**Ras-related protein RABA1d (RABA1D), Arabidopsis thaliana**

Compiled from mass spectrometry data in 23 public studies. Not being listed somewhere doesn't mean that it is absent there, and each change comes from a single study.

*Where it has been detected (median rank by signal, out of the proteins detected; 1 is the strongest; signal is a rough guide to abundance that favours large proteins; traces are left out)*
  seed; no. 1000 of 7800 (1 study)
  dry seed; no. 1400 of 2800 (1 study)
  root; no. 2200 of 6600 (5 studies, 560 to 2800)
  seedling; no. 2100 of 5200 (4 studies, 1600 to 2600)
  shoot; no. 2300 of 6000 (3 studies, 180 to 2900)
  cultured cells; no. 2400 of 5100 (2 studies, 1800 to 2900)
  leaf; no. 2000 of 3700 (1 study)
  cell suspension culture; no. 2700 of 4800 (1 study)
  leaf epidermis (Arabidopsis thaliana with Fusarium graminearum); no. 2500 of 3600 (1 study)
  whole plant; no. 3300 of 5500 (4 studies, 1300 to 7200)

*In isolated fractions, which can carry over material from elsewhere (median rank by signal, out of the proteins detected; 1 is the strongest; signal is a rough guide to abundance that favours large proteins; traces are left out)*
  cultured cells, clathrin-coated vesicles; no. 420 of 3400 (1 study)

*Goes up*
  seedlings of Arabidopsis thaliana Col-0 | 150 mM NaCl for 2 days vs untreated, in Col-0 | 4.4x (n=3)
  6-day-old Arabidopsis thaliana Col-0 seedlings | lincomycin vs untreated, in Col-0 | 1.9x (n=3)
  Arabidopsis thaliana plants | nitrogen starvation vs control with nitrogen, in atg5 knockout | 1.5x (n=4)
  Arabidopsis thaliana plants | nitrogen starvation vs control with nitrogen, in atg7 knockout | 1.5x (n=4)
  Arabidopsis thaliana plants | nitrogen starvation vs control with nitrogen, in atg8 nine-gene mutant | 1.5x (n=4)

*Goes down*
  whole seedlings of Arabidopsis thaliana Col-0 grown 3 days in the dark | 96 h white light vs 0 h (etiolated) | 2.4x (n=3)
  Arabidopsis thaliana cell suspension cultures | light-grown vs dark-grown | 2x (n=4)
  Arabidopsis thaliana plants | carbon starvation vs control with carbon, in atg7 knockout | 2.1x (n=4)

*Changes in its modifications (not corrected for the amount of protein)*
  K195 ubiquitination (K-ε-GG) (Q9SN35): 10-day-old Arabidopsis thaliana seedlings | dexamethasone (10 µM, 6 h, VND7 induction) vs mock, in VND7-VP16-GR line | 2.6x higher (n=4)